== Tb927.1.1700 (AATF protein, putative) in Trypanosoma brucei ==

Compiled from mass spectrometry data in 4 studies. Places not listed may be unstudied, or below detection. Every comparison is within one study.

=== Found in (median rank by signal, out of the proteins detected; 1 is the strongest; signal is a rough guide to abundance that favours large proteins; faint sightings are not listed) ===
- cultured cells | #1400 of 3900 (2 studies, 720 to 2100)
- bloodstream-form parasites (Trypanosoma brucei brucei with Mus musculus) | #2000 of 5300 (1 study)
- bloodstream form | #2300 of 3900 (1 study)